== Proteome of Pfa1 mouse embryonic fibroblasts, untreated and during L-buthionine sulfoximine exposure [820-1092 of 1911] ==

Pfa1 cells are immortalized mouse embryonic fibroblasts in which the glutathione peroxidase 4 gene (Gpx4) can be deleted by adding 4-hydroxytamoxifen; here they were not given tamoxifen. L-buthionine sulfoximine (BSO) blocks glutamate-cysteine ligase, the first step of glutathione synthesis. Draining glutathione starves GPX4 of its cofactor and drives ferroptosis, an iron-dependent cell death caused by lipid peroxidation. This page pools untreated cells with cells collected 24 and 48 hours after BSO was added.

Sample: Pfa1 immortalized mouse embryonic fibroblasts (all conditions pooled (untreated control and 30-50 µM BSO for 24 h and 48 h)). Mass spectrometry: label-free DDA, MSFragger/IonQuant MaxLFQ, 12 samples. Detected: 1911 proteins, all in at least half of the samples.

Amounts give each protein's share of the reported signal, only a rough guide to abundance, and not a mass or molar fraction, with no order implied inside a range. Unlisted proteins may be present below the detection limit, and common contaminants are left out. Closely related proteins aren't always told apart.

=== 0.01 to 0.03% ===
Actin-like protein 6A (Actl6a) [Q9Z2N8]; Alcohol dehydrogenase class-3 (Adh5) [P28474]; Adenosine kinase (Adk) [P55264]; Proteasomal ubiquitin receptor ADRM1 (Adrm1) [Q9JKV1]; Adenylosuccinate synthetase isozyme 2 (Adss2) [P46664]; S-adenosylhomocysteine hydrolase-like protein 1 (Ahcyl1) [Q80SW1]; A-kinase anchor protein 8 (Akap8) [Q9DBR0]; Aldo-keto reductase family 1 member A1 (Akr1a1) [Q9JII6]; Aldo-keto reductase family 1 member B1 (Akr1b1) [P45376]; Aldehyde dehydrogenase, dimeric NADP-preferring (Aldh3a1) [P47739]; Anillin (Anln) [Q8K298]; Annexin A6 (Anxa6) [P14824]; Annexin A8 (Anxa8) [O35640]; AP-1 complex subunit mu-1 (Ap1m1) [P35585].
AP-2 complex subunit mu (Ap2m1) [P84091]; Amyloid beta A4 precursor protein-binding family B member 1-interacting protein (Apbb1ip) [Q8R5A3]; Adenine phosphoribosyltransferase (Aprt) [P08030]; ADP-ribosylation factor 4 (Arf4) [P61750]; Rho GTPase-activating protein 1 (Arhgap1) [Q5FWK3]; Rho guanine nucleotide exchange factor 2 (Arhgef2) [Q60875]; Actin-related protein 2/3 complex subunit 2 (Arpc2) [Q9CVB6]; Ubiquitin-like-conjugating enzyme ATG3 (Atg3) [Q9CPX6]; V-type proton ATPase subunit B, brain isoform (Atp6v1b2) [P62814]; Ataxin-2-like protein (Atxn2l) [Q7TQH0]; Myc box-dependent-interacting protein 1 (Bin1) [O08539]; Ribosome biogenesis protein BOP1 (Bop1) [P97452]; BRI3-binding protein (Bri3bp) [Q8BXV2]; Ribosome biogenesis protein BRX1 homolog (Brix1) [Q9DCA5].
Protein BUD31 homolog (Bud31) [Q6PGH1]; Calpain-2 catalytic subunit (Capn2) [O08529]; Calpastatin (Cast) [P51125]; Catalase (Cat) [P24270]; Caveolin-1 (Cav1) [P49817]; Caveolae-associated protein 2 (Cavin2) [Q63918]; Coiled-coil domain-containing protein 124 (Ccdc124) [Q9D8X2]; PAT complex subunit CCDC47 (Ccdc47) [Q9D024]; Tumor suppressor ARF (Cdkn2a) [Q64364]; Craniofacial development protein 1 (Cfdp1) [O88271]; Cofilin-2 (Cfl2) [P45591]; MICOS complex subunit Mic19 (Chchd3) [Q9CRB9]; Chromodomain-helicase-DNA-binding protein 4 (Chd4) [Q6PDQ2]; Calcium homeostasis endoplasmic reticulum protein (Cherp) [Q8CGZ0].
Charged multivesicular body protein 4b (Chmp4b) [Q9D8B3]; Clathrin interactor 1 (Clint1) [Q99KN9]; Clustered mitochondria protein homolog (Cluh) [Q5SW19]; Protein canopy homolog 2 (Cnpy2) [Q9QXT0]; Coatomer subunit beta' (Copb2) [O55029]; COP9 signalosome complex subunit 8 (Cops8) [Q8VBV7]; Coatomer subunit zeta-1 (Copz1) [P61924]; Copine-1 (Cpne1) [Q8C166]; Copine-3 (Cpne3) [Q8BT60]; Cleavage and polyadenylation specificity factor subunit 6 (Cpsf6) [Q6NVF9]; Cleavage and polyadenylation specificity factor subunit 7 (Cpsf7) [Q8BTV2]; Cleavage stimulation factor subunit 2 (Cstf2) [Q8BIQ5]; Catenin alpha-1 (Ctnna1) [P26231]; Catenin delta-1 (Ctnnd1) [P30999].
Src substrate cortactin (Cttn) [Q60598]; NADH-cytochrome b5 reductase 1 (Cyb5r1) [Q9DB73]; Lanosterol 14-alpha demethylase (Cyp51a1) [Q8K0C4]; Dolichyl-diphosphooligosaccharide--protein glycosyltransferase subunit DAD1 (Dad1) [P61804]; Serine/threonine-protein kinase DCLK1 (Dclk1) [Q9JLM8]; Dynactin subunit 1 (Dctn1) [O08788]; Dynactin subunit 2 (Dctn2) [Q99KJ8]; ATP-dependent RNA helicase DDX1 (Ddx1) [Q91VR5]; Probable ATP-dependent RNA helicase DDX17 (Ddx17) [Q501J6]; ATP-dependent RNA helicase DDX19A (Ddx19a) [Q61655]; ATP-dependent RNA helicase DDX42 (Ddx42) [Q810A7]; Probable ATP-dependent RNA helicase DDX56 (Ddx56) [Q9D0R4]; Probable ATP-dependent RNA helicase DDX6 (Ddx6) [P54823]; DnaJ homolog subfamily B member 11 (Dnajb11) [Q99KV1].
Dynamin-1-like protein (Dnm1l) [Q8K1M6]; Dynamin-2 (Dnm2) [P39054]; DNA (cytosine-5)-methyltransferase 1 (Dnmt1) [P13864]; Dipeptidyl peptidase 3 (Dpp3) [Q99KK7]; Developmentally-regulated GTP-binding protein 1 (Drg1) [P32233]; Cytoplasmic dynein 1 light intermediate chain 1 (Dync1li1) [Q8R1Q8]; Dynein light chain 2, cytoplasmic (Dynll2) [Q9D0M5]; Probable rRNA-processing protein EBP2 (Ebna1bp2) [Q9D903]; Enoyl-CoA hydratase, mitochondrial (Echs1) [Q8BH95]; Enoyl-CoA delta isomerase 1, mitochondrial (Eci1) [P42125]; Eukaryotic translation initiation factor 3 subunit F (Eif3f) [Q9DCH4]; Eukaryotic translation initiation factor 5 (Eif5) [P59325]; Eukaryotic translation initiation factor 5B (Eif5b) [Q05D44]; Endoplasmic reticulum membrane protein complex subunit 7 (Emc7) [Q9EP72].
Emerin (Emd) [O08579]; Band 4.1-like protein 2 (Epb41l2) [O70318]; Estrogen receptor (Esr1) [P19785]; Exosome complex component MTR3 (Exosc6) [Q8BTW3]; Exosome complex exonuclease RRP42 (Exosc7) [Q9D0M0]; Protein FAM162A (Fam162a) [Q9D6U8]; Phenylalanine--tRNA ligase alpha subunit (Farsa) [Q8C0C7]; Flap endonuclease 1 (Fen1) [P39749]; Mitochondrial fission 1 protein (Fis1) [Q9CQ92]; Ferritin light chain 1 (Ftl1) [P29391]; pre-rRNA 2'-O-ribose RNA methyltransferase FTSJ3 (Ftsj3) [Q9DBE9]; Ras GTPase-activating protein-binding protein 2 (G3bp2) [P97379]; H/ACA ribonucleoprotein complex subunit 1 (Gar1) [Q9CY66]; Gem-associated protein 5 (Gemin5) [Q8BX17].
Golgi to ER traffic protein 4 homolog (Get4) [Q9D1H7]; Elongation factor G, mitochondrial (Gfm1) [Q8K0D5]; Glyoxalase domain-containing protein 4 (Glod4) [Q9CPV4]; Glutaredoxin-related protein 5, mitochondrial (Glrx5) [Q80Y14]; Guanine nucleotide-binding protein G(i) subunit alpha-2 (Gnai2) [P08752]; Guanine nucleotide-binding protein G(I)/G(S)/G(O) subunit gamma-5 (Gng5) [Q80SZ7]; Glycerol-3-phosphate dehydrogenase, mitochondrial (Gpd2) [Q64521]; General transcription factor IIF subunit 1 (Gtf2f1) [Q3THK3]; Hydroxyacyl-coenzyme A dehydrogenase, mitochondrial (Hadh) [Q61425]; Trifunctional enzyme subunit beta, mitochondrial (Hadhb) [Q99JY0]; Histone acetyltransferase type B catalytic subunit (Hat1) [Q8BY71]; Host cell factor 1 (Hcfc1) [Q61191]; HEAT repeat-containing protein 3 (Heatr3) [Q8BQM4]; Hexokinase-1 (Hk1) [P17710].
High mobility group protein B3 (Hmgb3) [O54879]; Hydroxymethylglutaryl-CoA synthase, cytoplasmic (Hmgcs1) [Q8JZK9]; Heterogeneous nuclear ribonucleoprotein D-like (Hnrnpdl) [Q9Z130]; Heterogeneous nuclear ribonucleoprotein L-like (Hnrnpll) [Q921F4]; Peroxisomal multifunctional enzyme type 2 (Hsd17b4) [P51660]; Heat shock 70 kDa protein 14 (Hspa14) [Q99M31]; Heat shock-related 70 kDa protein 2 (Hspa2) [P17156]; Heat shock 70 kDa protein 4L (Hspa4l) [P48722]; E3 ubiquitin-protein ligase HUWE1 (Huwe1) [Q7TMY8]; Interleukin enhancer-binding factor 2 (Ilf2) [Q9CXY6]; Importin-4 (Ipo4) [Q8VI75]; Chromosome-associated kinesin KIF4 (Kif4) [P33174]; Kinesin-1 heavy chain (Kif5b) [Q61768]; Importin subunit alpha-5 (Kpna1) [Q60960].
KRR1 small subunit processome component homolog (Krr1) [Q8BGA5]; Lysosome-associated membrane glycoprotein 2 (Lamp2) [P17047]; La-related protein 1 (Larp1) [Q6ZQ58]; Delta(14)-sterol reductase LBR (Lbr) [Q3U9G9]; DNA ligase 1 (Lig1) [P37913]; LIM domain and actin-binding protein 1 (Lima1) [Q9ERG0]; Lon protease homolog, mitochondrial (Lonp1) [Q8CGK3]; Prolow-density lipoprotein receptor-related protein 1 (Lrp1) [Q91ZX7]; Large subunit GTPase 1 homolog (Lsg1) [Q3UM18]; U6 snRNA-associated Sm-like protein LSm3 (Lsm3) [P62311]; E3 ubiquitin-protein ligase listerin (Ltn1) [Q6A009]; Cation-dependent mannose-6-phosphate receptor (M6pr) [P24668]; Microtubule-associated protein 1B (Map1b) [P14873]; Dual specificity mitogen-activated protein kinase kinase 1 (Map2k1) [P31938].
Microtubule-associated protein 4 (Map4) [P27546]; Protein MEMO1 (Memo1) [Q91VH6]; Methionine aminopeptidase 1 (Metap1) [Q8BP48]; Methionine aminopeptidase 2 (Metap2) [O08663]; Mannosyl-oligosaccharide glucosidase (Mogs) [Q80UM7]; Small ribosomal subunit protein mS40 (Mrps18b) [Q99N84]; Small ribosomal subunit protein mS23 (Mrps23) [Q8VE22]; Metastasis-associated protein MTA1 (Mta1) [Q8K4B0]; Metastasis-associated protein MTA2 (Mta2) [Q9R190]; Mitochondrial carrier homolog 2 (Mtch2) [Q791V5]; N-alpha-acetyltransferase 25, NatB auxiliary subunit (Naa25) [Q8BWZ3]; N-acetylneuraminate-9-phosphate synthase (Nans) [Q99J77]; NAD(P)H-hydrate epimerase (Naxe) [Q8K4Z3]; Condensin complex subunit 1 (Ncapd2) [Q8K2Z4].
NADH dehydrogenase [ubiquinone] 1 alpha subcomplex subunit 8 (Ndufa8) [Q9DCJ5]; Ubiquitin-like protein NEDD8 (Nedd8) [P29595]; Ribosome quality control complex subunit NEMF (Nemf) [Q8CCP0]; 60S ribosome subunit biogenesis protein NIP7 homolog (Nip7) [Q9CXK8]; RNA-binding protein NOB1 (Nob1) [Q8BW10]; Nucleolar protein 11 (Nol11) [Q8BJW5]; Nucleolar protein 14 (Nop14) [Q8R3N1]; Puromycin-sensitive aminopeptidase (Npepps) [Q11011]; NSFL1 cofactor p47 (Nsfl1c) [Q9CZ44]; Cytosolic purine 5'-nucleotidase (Nt5c2) [Q3V1L4]; ADP-sugar pyrophosphatase (Nudt5) [Q9JKX6]; Nuclear pore complex protein Nup155 (Nup155) [Q99P88]; Nuclear pore complex protein Nup50 (Nup50) [Q9JIH2]; Nuclear pore complex protein Nup54 (Nup54) [Q8BTS4].
2-oxoglutarate dehydrogenase complex component E1 (Ogdh) [Q60597]; Platelet-activating factor acetylhydrolase IB subunit beta (Pafah1b1) [P63005]; Serine/threonine-protein kinase PAK 2 (Pak2) [Q8CIN4]; Poly [ADP-ribose] polymerase 1 (Parp1) [P11103]; Pyruvate carboxylase, mitochondrial (Pc) [Q05920]; Protein-L-isoaspartate(D-aspartate) O-methyltransferase (Pcmt1) [P23506]; PEST proteolytic signal-containing nuclear protein (Pcnp) [Q6P8I4]; Pyruvate dehydrogenase E1 component subunit beta, mitochondrial (Pdhb) [Q9D051]; PDZ and LIM domain protein 7 (Pdlim7) [Q3TJD7]; Pyridoxal-dependent decarboxylase domain-containing protein 1 (Pdxdc1) [Q99K01]; Prefoldin subunit 6 (Pfdn6) [Q03958]; ATP-dependent 6-phosphofructokinase, muscle type (Pfkm) [P47857]; Peptidyl-prolyl cis-trans isomerase NIMA-interacting 1 (Pin1) [Q9QUR7]; Phosphatidylinositol transfer protein beta isoform (Pitpnb) [P53811].
Pyruvate kinase PKLR (Pklr) [P53657]; Pinin (Pnn) [O35691]; RNA-binding protein PNO1 (Pno1) [Q9CPS7]; DNA polymerase alpha catalytic subunit (Pola1) [P33609]; DNA-directed RNA polymerase II subunit RPB1 (Polr2a) [P08775]; Protein phosphatase 1 regulatory subunit 14B (Ppp1r14b) [Q62084]; Peroxiredoxin-6 (Prdx6) [O08709]; DNA primase small subunit (Prim1) [P20664]; Pre-mRNA-processing factor 40 homolog A (Prpf40a) [Q9R1C7]; Pre-mRNA-processing factor 6 (Prpf6) [Q91YR7]; Phosphoribosyl pyrophosphate synthase-associated protein 1 (Prpsap1) [Q9D0M1]; PC4 and SFRS1-interacting protein (Psip1) [Q99JF8]; Proteasome subunit beta type-7 (Psmb7) [P70195]; 26S proteasome regulatory subunit 6B (Psmc4) [P54775].
26S proteasome non-ATPase regulatory subunit 14 (Psmd14) [O35593]; 26S proteasome non-ATPase regulatory subunit 8 (Psmd8) [Q9CX56]; Glutamine--tRNA ligase (Qars1) [Q8BML9]; Ras-related protein Rab-11B (Rab11b) [P46638]; Ras-related protein Rab-18 (Rab18) [P35293]; Ras-related protein Rab-5C (Rab5c) [P35278]; Rac GTPase-activating protein 1 (Racgap1) [Q9WVM1]; Double-strand-break repair protein rad21 homolog (Rad21) [Q61550]; Ran-binding protein 3 (Ranbp3) [Q9CT10]; Ribonucleoprotein PTB-binding 1 (Raver1) [Q9CW46]; RNA-binding protein 25 (Rbm25) [B2RY56]; RNA-binding protein 28 (Rbm28) [Q8CGC6]; Ribonuclease inhibitor (Rnh1) [Q91VI7]; Replication protein A 32 kDa subunit (Rpa2) [Q62193].
Small ribosomal subunit protein uS19 (Rps15) [P62843]; Ribosome biogenesis regulatory protein homolog (Rrs1) [Q9CYH6]; Ras suppressor protein 1 (Rsu1) [Q01730]; RNA-splicing ligase RtcB homolog (Rtcb) [Q99LF4]; RNA transcription, translation and transport factor protein (RTRAF) [Q9CQE8]; Sorting and assembly machinery component 50 homolog (Samm50) [Q8BGH2]; U4/U6.U5 tri-snRNP-associated protein 1 (Sart1) [Q9Z315]; Secretory carrier-associated membrane protein 3 (Scamp3) [O35609]; Succinate dehydrogenase [ubiquinone] flavoprotein subunit, mitochondrial (Sdha) [Q8K2B3]; Succinate dehydrogenase [ubiquinone] iron-sulfur subunit, mitochondrial (Sdhb) [Q9CQA3]; Protein transport protein Sec61 subunit alpha isoform 1 (Sec61a1) [P61620]; Splicing factor 3A subunit 3 (Sf3a3) [Q9D554]; Serine hydroxymethyltransferase, cytosolic (Shmt1) [P50431]; Protein SHQ1 homolog (Shq1) [Q7TMX5].
SWI/SNF-related matrix-associated actin-dependent regulator of chromatin subfamily A member 5 (Smarca5) [Q91ZW3]; SWI/SNF complex subunit SMARCC1 (Smarcc1) [P97496]; Structural maintenance of chromosomes protein 2 (Smc2) [Q8CG48]; U5 small nuclear ribonucleoprotein 200 kDa helicase (Snrnp200) [Q6P4T2]; U1 small nuclear ribonucleoprotein A (Snrpa) [Q62189]; Small nuclear ribonucleoprotein E (Snrpe) [P62305]; SNW domain-containing protein 1 (Snw1) [Q9CSN1]; Sorting nexin-12 (Snx12) [O70493]; Sequestosome-1 (Sqstm1) [Q64337]; Signal recognition particle subunit SRP68 (Srp68) [Q8BMA6]; Signal recognition particle receptor subunit beta (Srprb) [P47758]; Serine/arginine repetitive matrix protein 1 (Srrm1) [Q52KI8]; Serine/arginine-rich splicing factor 9 (Srsf9) [Q9D0B0]; Stathmin (Stmn1) [P54227].
Stomatin-like protein 2, mitochondrial (Stoml2) [Q99JB2]; Serine-threonine kinase receptor-associated protein (Strap) [Q9Z1Z2]; Succinate--CoA ligase [ADP-forming] subunit beta, mitochondrial (Sucla2) [Q9Z2I9]; Transducin beta-like protein 2 (Tbl2) [Q9R099]; Treacle protein (Tcof1) [O08784]; Protein-glutamine gamma-glutamyltransferase 2 (Tgm2) [P21981]; Thimet oligopeptidase (Thop1) [Q8C1A5]; Tropomodulin-3 (Tmod3) [Q9JHJ0]; 182 kDa tankyrase-1-binding protein (Tnks1bp1) [P58871]; Transportin-3 (Tnpo3) [Q6P2B1]; Mitochondrial import receptor subunit TOM70 (Tomm70) [Q9CZW5]; Nucleoprotein TPR (Tpr) [F6ZDS4]; Heat shock protein 75 kDa, mitochondrial (Trap1) [Q9CQN1]; CCA tRNA nucleotidyltransferase 1, mitochondrial (Trnt1) [Q8K1J6].
Pre-rRNA-processing protein TSR1 homolog (Tsr1) [Q5SWD9]; Titin (Ttn) [A2ASS6]; Tubulin beta-3 chain (Tubb3) [Q9ERD7]; Twinfilin-1 (Twf1) [Q91YR1]; SUMO-activating enzyme subunit 2 (Uba2) [Q9Z1F9]; Ubiquilin-2 (Ubqln2) [Q9QZM0]; Ubiquitin-fold modifier 1 (Ufm1) [P61961]; Cytochrome b-c1 complex subunit 2, mitochondrial (Uqcrc2) [Q9DB77]; Cytochrome b-c1 complex subunit Rieske, mitochondrial (Uqcrfs1) [Q9CR68]; Cytochrome b-c1 complex subunit 8 (Uqcrq) [Q9CQ69]; Ubiquitin carboxyl-terminal hydrolase 7 (Usp7) [Q6A4J8]; Ubiquitin carboxyl-terminal hydrolase 9X (Usp9x) [P70398]; U3 small nucleolar RNA-associated protein 18 homolog (Utp18) [Q5SSI6]; Prefoldin subunit 3 (Vbp1) [P61759].
Vacuolar protein sorting-associated protein 52 homolog (Vps52) [Q8C754]; Ribosome biogenesis protein WDR12 (Wdr12) [Q9JJA4]; WD repeat-containing protein 43 (Wdr43) [Q6ZQL4]; 5'-3' exoribonuclease 2 (Xrn2) [Q9DBR1]; Zinc finger CCCH domain-containing protein 15 (Zc3h15) [Q3TIV5]; BUB3-interacting and GLEBS motif-containing protein ZNF207 (Znf207) [Q9JMD0]; Zinc finger protein 706 (Znf706) [Q9D115].